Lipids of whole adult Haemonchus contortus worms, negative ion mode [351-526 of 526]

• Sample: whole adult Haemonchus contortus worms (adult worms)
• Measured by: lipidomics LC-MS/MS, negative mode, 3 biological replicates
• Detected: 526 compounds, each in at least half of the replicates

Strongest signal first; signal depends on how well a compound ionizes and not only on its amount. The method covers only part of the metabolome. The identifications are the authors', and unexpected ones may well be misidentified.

rank,compound
351,LPE-N (FA 20:3)18:1
352,Cer 17:1;O2/27:0
353,PE 20:1_22:4
354,PI-Cer 45:0;3O
355,Cer 18:2;O2/23:0
356,LPE-N (FA 22:6)18:2
357,PI-Cer 44:0;3O
358,SM 20:1;2O/22:0
359,Cer 18:1;O3/25:0;O
360,HexCer 18:1;2O/27:0;O
361,SM 42:0;O3
362,Cer 17:1;O2/18:0
363,PI 39:4
364,FA 23:0;O
365,MLCL 18:1_18:2_18:2
366,SM 44:2;3O
367,PE 14:0_18:1
368,FA 20:1;O
369,Cer 17:1;O2/20:0;O
370,LPE-N (FA 18:2)16:0
371,PE 28:0_18:1
372,Cer 17:1;O2/21:0
373,LPE-N (FA 18:0) 18:0
374,PG 18:2_18:2
375,HexCer 43:1;3O
376,DLCL 18:2_20:3
377,PI-Cer 45:2;3O
378,SM 38:1;O2
379,PA 18:0_20:3
380,PC O-18:1_16:0
381,FA 24:5
382,Cer 19:2;O2/26:0
383,PE O-16:1_20:5
384,Cer 17:0;2O/18:0
385,PE O-16:1_22:6
386,FAHFA 17:0/18:0;O
387,PE 18:0_26:0
388,FA 20:3;O
389,LPE 16:0
390,MLCL 18:2_18:2_20:3
391,LPE-N (FA 18:1)16:0
392,SM 39:0;O3
393,HexCer 21:1;2O/17:0;O
394,FA 24:0;(2OH)
395,Cer 19:2;2O/26:1;(2OH)
396,FAHFA 18:3/18:0;O
397,FAHFA 20:3/18:0;O
398,LPC 20:1
399,LPE 24:0
400,FA 37:0
401,HexCer 17:0;3O/22:0;(2OH)
402,SM 51:4;3O
403,PE 17:0_17:0
404,Cer 17:1;O2/27:1;O
405,Cer 17:1;O2/20:0
406,Cer 17:1;2O/28:1;(2OH)
407,PE 20:4_20:3;2O
408,SM 38:1;O3
409,Cer 17:1;O2/23:1;O
410,Cer 17:1;O2/22:1;O
411,PE 16:1_18:1
412,Cer 17:0;O2/20:0
413,PI 15:0_18:1
414,Cer 17:1;O2/24:1
415,FA 28:1
416,Cer 16:0;O3/22:0;O
417,FAHFA 15:0/18:0;O
418,SM 41:1;2O
419,SM 40:1;2O
420,Cer 19:2;2O/28:0;(2OH)
421,LPE-N (FA 18:1)17:0
422,HexCer 20:0;O3/24:0;(2OH)
423,LPE-N (FA 18:3)18:2
424,PC 18:1_18:2;O
425,NAPE 2:0_18:1
426,FA 24:1;O
427,HexCer 22:0;2O/19:1;O
428,PS 38:4
429,Cer 17:0;O3/24:1;O
430,HexCer 17:2;2O/24:0;O
431,PE O-17:0_22:6
432,FAHFA 22:6/18:0;O
433,SM 44:1;O2
434,LPC 19:0
435,HexCer 41:2;3O
436,Cer 19:2;2O/27:0;(2OH)
437,LPE-N (FA 15:0)18:0
438,DLCL 42:2
439,PE 16:0_18:0;1O
440,HexCer 17:0;3O/23:0;(2OH)
441,Cer 17:1;O2/18:0;O
442,FA 25:1
443,LPE-N (FA 17:0) 18:0
444,PA 18:0_20:4
445,FAHFA 18:0/24:0;O
446,SM 43:2;2O
447,FAHFA 18:0/26:0;O
448,SM 40:0;O3
449,SHexCer 44:1;3O
450,LPE-N (FA 18:2)17:0
451,Cer 18:1;2O/24:2
452,LPC 22:0
453,FAHFA 26:0/18:0;O
454,PE 18:2_22:3;O
455,PE O-17:1_22:6
456,PI 15:0_16:0
457,LPS 18:1
458,FAHFA 18:2/18:2;O
459,SM 45:1;2O
460,LPE 28:0
461,LPE-N (FA 18:1)15:0
462,LPE 21:0
463,FA 18:1;O2
464,FAHFA 16:1/18:0;O
465,Cer 18:1;O3/26:0;O
466,DLCL 18:1_18:1
467,FAHFA 24:0/18:0;O
468,LPE-N (FA 18:3)16:0
469,LPE-N (FA 18:1)26:0
470,Cer 18:0;O2/16:0
471,PE 42:8
472,PE 15:0_18:0;1O
473,PE 18:1_18:1;1O
474,PE-Cer 20:1;2O/34:3
475,SM 44:2;2O
476,Cer 20:1;O2/16:0
477,MGDG 18:0_18:0
478,Cer 44:3;O2
479,Cer 19:1;2O/28:0;(2OH)
480,DLCL 18:3_18:3
481,PE O-23:0_20:4
482,FAHFA 22:0/18:0;O
483,LPE-N (FA 18:1)24:0
484,PE 18:1_16:0;O
485,LPE 27:0
486,FAHFA 18:1/20:0;O
487,Cer 18:1;O2/25:1
488,Cer 20:1;O2/24:1
489,PE O-18:1_26:0
490,PE-Cer 18:0;O2/17:0
491,FA 24:4
492,PE O-18:0_26:0
493,Cer 18:1;O3/23:0;O
494,Cer 18:0;O2/18:0
495,LPE-N (FA 20:4)26:0
496,SM 35:0;O2
497,SM 47:2;3O
498,FAHFA 13:0/18:0;O
499,FA 26:2
500,PE 24:0_20:4
501,PE 18:1_18:1
502,HexCer 43:1;O2
503,LPC 21:0
504,FA 27:1
505,FAHFA 17:0/18:1;O
506,HexCer 42:2;O3
507,HexCer 16:1;2O/19:0;O
508,PE 20:3_18:1;O
509,PE 22:0_20:2
510,PE 16:1_18:3
511,LPE-N (FA 18:2)26:0
512,PE 25:0_18:3
513,SHexCer 48:3;2O
514,SM 58:4;O3
515,LPE 23:0
516,SM 14:1;O2/18:0
517,SM 37:1;O2
518,SM 16:2;2O/18:0
519,PE 18:1_18:1;O
520,FAHFA 15:0/16:0;O
521,LPC 23:0
522,PE 18:2_18:1;O
523,Cer 18:1;3O/22:0;(2OH)
524,Cer 17:1;O2/16:0
525,SM 34:1;O2
526,SM 43:3;O2